# Homo sapiens HDAC3 (Histone deacetylase 3) (entries 1 to 154 of 309)

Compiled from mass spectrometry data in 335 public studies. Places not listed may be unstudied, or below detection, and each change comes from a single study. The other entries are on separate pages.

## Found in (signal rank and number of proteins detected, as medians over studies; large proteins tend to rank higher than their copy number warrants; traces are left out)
- liver metastasis	rank 640 of 7000 (1 study)
- Merkel cell carcinoma xenograft tumor (Homo sapiens with Mus musculus)	rank 1800 of 11000 (1 study)
- soleus muscle	rank 1300 of 5800 (1 study)
- jejunal enteroids	rank 1800 of 6700 (1 study)
- patient-derived tumoroids	rank 2000 of 6600 (1 study)
- D283 Med cells	rank 2400 of 9600 (1 study)
- SW1710 cells	rank 1300 of 2500 (1 study)
- NCI-H660 cells	rank 2500 of 9500 (1 study)
- HBLAK cells	rank 1300 of 2400 (1 study)
- endothelial colony forming cells	rank 2400 of 8300 (1 study)
- LX-2 cells	rank 2300 of 7300 (2 studies, 1900 to 2800)
- LPS141 cells	rank 2300 of 6600 (1 study)
- NCI-H1975 cells	rank 2600 of 7900 (1 study)
- Kasumi-1 cells	rank 2000 of 4200 (1 study)
- embryoid bodies	rank 3000 of 9500 (1 study)
- A431 cells	rank 2800 of 8000 (2 studies, 2100 to 3400)
- skin tumor	rank 2500 of 6500 (1 study)
- Caco-2 cells	rank 2700 of 7100 (2 studies, 1200 to 4100)
- SK-MEL-147 cells	rank 2900 of 8000 (1 study)
- VCaP cells	rank 2500 of 6300 (2 studies, 1200 to 3900)
- TEX cells	rank 2700 of 6800 (1 study)
- RT-112 cells	rank 1700 of 2600 (1 study)
- breast tumor	rank 2300 of 4700 (2 studies, 1900 to 2800)
- MelJuSo cells	rank 2800 of 6700 (1 study)
- stem cell-derived cerebral organoids	rank 2600 of 5600 (1 study)
- LS180 cells	rank 3700 of 11000 (1 study)
- peripheral blood mononuclear cells	rank 2700 of 5900 (3 studies, 2600 to 4200)
- SW1990 cells	rank 3000 of 7000 (1 study)
- SEM cells	rank 3200 of 8100 (1 study)
- melanoma cells	rank 3100 of 7400 (1 study)
- giant cell tumor of bone cells	rank 3000 of 7000 (1 study)
- osteosarcoma cells	rank 3100 of 7100 (1 study)
- SK-MEL-2 cells	rank 3000 of 6600 (1 study)
- KM12C cells	rank 3100 of 6800 (1 study)
- Jurkat cells	rank 3300 of 7500 (8 studies, middle half 3000 to 3800)
- 1321N1 cells	rank 3900 of 11000 (1 study)
- TIG-3 cells	rank 3100 of 6700 (1 study)
- BLM cells	rank 3400 of 7700 (1 study)
- KM12SM cells	rank 3200 of 6700 (1 study)
- prostate cancer cells	rank 3500 of 8400 (2 studies, 2500 to 4600)
- HT-1080 cells	rank 3500 of 8200 (3 studies, 3300 to 5000)
- SW620 cells	rank 3300 of 7300 (2 studies, 3100 to 3500)
- lymphoma cell lines	rank 3700 of 9100 (1 study)
- NCI-H2030 cells	rank 3400 of 7900 (1 study)
- K562 cells	rank 3300 of 7000 (15 studies, middle half 2800 to 3700)
- EBC-1 cells	rank 3300 of 7100 (1 study)
- iPSC-derived endothelial cells	rank 3200 of 6700 (1 study)
- peripheral blood AML blasts	rank 2900 of 5500 (1 study)
- H460 cells	rank 3200 of 6500 (1 study)
- MCF7 and T47D cells	rank 3400 of 7400 (1 study)
- medulloblastoma tumor	rank 3600 of 8300 (1 study)
- induced pluripotent stem cells	rank 3600 of 7900 (11 studies, middle half 3300 to 4100)
- SCaBER cells	rank 3000 of 5400 (1 study)
- AML blasts	rank 3100 of 5800 (2 studies, 2800 to 3400)
- A549 cells (Homo sapiens with Influenza A virus)	rank 3800 of 8800 (2 studies, 2500 to 5100)
- LP-1 cells	rank 3700 of 8100 (1 study)
- HL-60 cells	rank 2800 of 4600 (2 studies, 2500 to 3000)
- mobilized peripheral blood CD34+ cells	rank 3700 of 8300 (1 study)
- Ewing sarcoma cells	rank 3500 of 7300 (1 study)
- medulloblastoma	rank 3600 of 7700 (2 studies, 3600 to 3700)
- memory T cells	rank 3100 of 5500 (1 study)
- WaGa cells (Homo sapiens with Merkel cell polyomavirus)	rank 2700 of 4200 (1 study)
- peripheral blood leukemia cells	rank 3100 of 5600 (3 studies, 2900 to 3300)
- MDA-MB-468 cells	rank 4300 of 11000 (1 study)
- gastric cancer cell lines	rank 3600 of 7500 (1 study)
- BT-20 cells	rank 3800 of 8100 (1 study)
- BE(2)-C cells	rank 3600 of 7400 (1 study)
- blood neutrophils	rank 3000 of 5000 (1 study)
- MV4-11 cells	rank 3600 of 7000 (4 studies, 1500 to 4200)
- cervical squamous cell carcinoma cells	rank 3400 of 6300 (1 study)
- BT-474 cells	rank 3900 of 8000 (2 studies, 3100 to 4600)
- SU.86.86 cells	rank 3900 of 7900 (1 study)
- T cells	rank 3100 of 5100 (1 study)
- Huh7 cells	rank 4000 of 8200 (5 studies, 2200 to 5300)
- OPM-2 cells	rank 4000 of 8100 (1 study)
- naive T cells	rank 3200 of 5400 (1 study)
- bone marrow mesenchymal stem cells	rank 3700 of 7100 (1 study)
- DAOY cells	rank 3700 of 7000 (1 study)
- AsPC-1 cells	rank 3600 of 6700 (1 study)
- SK-N-BE(2) cells	rank 3600 of 6800 (2 studies, 3300 to 3900)
- iPS cells	rank 3700 of 7100 (2 studies, 3000 to 4500)
- differentiated neural progenitor cells	rank 3400 of 5900 (1 study)
- MCF-7 cells	rank 4000 of 7800 (7 studies, 3000 to 5200)
- Flp-In 293 cells	rank 3900 of 7700 (1 study)
- iPSC-derived midbrain progenitor cells	rank 3700 of 6700 (1 study)
- A-498 cells	rank 3900 of 7400 (1 study)
- OECM-1 cells	rank 3700 of 6700 (1 study)
- MEG-01 cells	rank 3900 of 7400 (1 study)
- fibroblasts (Homo sapiens with Human betaherpesvirus 5)	rank 3700 of 6900 (1 study)
- HT-29 cells	rank 4400 of 9400 (2 studies, 3800 to 5000)
- AML cells	rank 3500 of 5800 (4 studies, 2900 to 4000)
- jejunal mucosa	rank 3600 of 6400 (1 study)
- mesangial cells	rank 3700 of 6800 (1 study)
- colorectal cancer organoids	rank 3600 of 6400 (1 study)
- skin fibroblasts	rank 3900 of 7300 (2 studies, 2800 to 5000)
- glioma stem cells	rank 4200 of 8500 (2 studies, 3500 to 4900)
- transplanted colon organoids	rank 3100 of 4700 (1 study)
- HCT116 cells	rank 4100 of 8300 (5 studies, 3800 to 5000)
- HFFF-TERT fibroblasts (Homo sapiens with Human betaherpesvirus 5)	rank 3600 of 6200 (1 study)
- OVCAR-3 cells	rank 4200 of 8700 (2 studies, 3600 to 4900)
- OE33 cells	rank 3400 of 5500 (1 study)
- A549 cells	rank 4100 of 8000 (8 studies, middle half 3700 to 4700)
- HaCaT cells	rank 4200 of 8400 (3 studies, 4000 to 4800)
- GSC456 glioblastoma stem cells	rank 3800 of 7000 (1 study)
- KCNR cells	rank 4300 of 8700 (1 study)
- MCF10A cells	rank 3900 of 7300 (4 studies, 660 to 4900)
- KYSE-270 cells	rank 4200 of 8300 (1 study)
- A673 cells	rank 3700 of 6300 (1 study)
- MOLT-4 cells	rank 3500 of 5600 (2 studies, 2900 to 4000)
- Calu-3 cells	rank 4000 of 7400 (2 studies, 3600 to 4400)
- iPSC-derived cardiomyocytes	rank 4300 of 8600 (2 studies)
- leukemic stem/progenitor cells	rank 4100 of 7800 (1 study)
- cultured cancer cells	rank 4200 of 8300 (1 study)
- U2OS cells	rank 4100 of 7800 (6 studies, 3600 to 5400)
- Mast97 cells	rank 4300 of 8700 (1 study)
- organotypic epidermis	rank 3800 of 6700 (1 study)
- neurons	rank 3500 of 5800 (1 study)
- SW1463 cells	rank 4300 of 8600 (1 study)
- double-positive cells	rank 3600 of 5800 (1 study)
- Calu-3 cells (Homo sapiens with Severe acute respiratory syndrome coronavirus 2)	rank 4000 of 7400 (4 studies, 2600 to 4300)
- PSN1 cells	rank 4400 of 8900 (1 study)
- osteoblasts	rank 4000 of 7100 (1 study)
- induced hepatocytes	rank 3600 of 5900 (1 study)
- KM12 cells	rank 3900 of 6700 (1 study)
- Caco-2 cells (Homo sapiens with Severe acute respiratory syndrome coronavirus 2)	rank 4100 of 7400 (1 study)
- Panc 10.05 cells	rank 3500 of 5500 (1 study)
- WM239A cells	rank 4000 of 7200 (1 study)
- MAST109 cells	rank 4500 of 8700 (1 study)
- ovarian tumor	rank 4300 of 8100 (2 studies, 3900 to 4800)
- H441 cells	rank 4200 of 7700 (2 studies, 3700 to 4700)
- SW480 cells	rank 4100 of 7400 (6 studies, 3300 to 4400)
- lung	rank 4700 of 9800 (2 studies, 4500 to 4900)
- MIA PaCa-2 cells	rank 4000 of 7000 (3 studies, 3300 to 4300)
- colon organoids	rank 4100 of 7500 (1 study)
- A549-ACE2 cells	rank 3800 of 6300 (1 study)
- neural progenitor cells	rank 3900 of 6500 (2 studies, 3400 to 4400)
- induced neurons	rank 4200 of 7600 (3 studies, 3700 to 6200)
- LNCaP cells	rank 4000 of 6700 (3 studies, 3800 to 4300)
- SH-SY5Y cells	rank 4300 of 8000 (10 studies, middle half 4100 to 4700)
- dermal fibroblasts	rank 4200 of 7500 (2 studies, 3700 to 4600)
- 1BR3-hTERT cells	rank 4200 of 7400 (1 study)
- KBM-7 cells	rank 4200 of 7500 (1 study)
- HEK293 cells	rank 4400 of 8200 (14 studies, middle half 3800 to 4700)
- ARPE-19 cells	rank 4400 of 8300 (1 study)
- CD4+CCR6+ T cells	rank 3400 of 5000 (1 study)
- LS174T cells	rank 3800 of 6000 (1 study)
- cultured breast cell line	rank 4100 of 6900 (1 study)
- prostate cancer organoids	rank 4100 of 7100 (1 study)
- OCI-AML3 cells	rank 3500 of 5200 (2 studies, 3000 to 4100)
- HEL cells	rank 3600 of 5500 (1 study)
- NALM-6 cells	rank 4400 of 8100 (1 study)
- CD4+ T cells	rank 4300 of 7700 (2 studies, 4100 to 4600)
- pleura	rank 3700 of 5500 (1 study)
- HAP1 cells	rank 4200 of 7200 (7 studies, 3200 to 5300)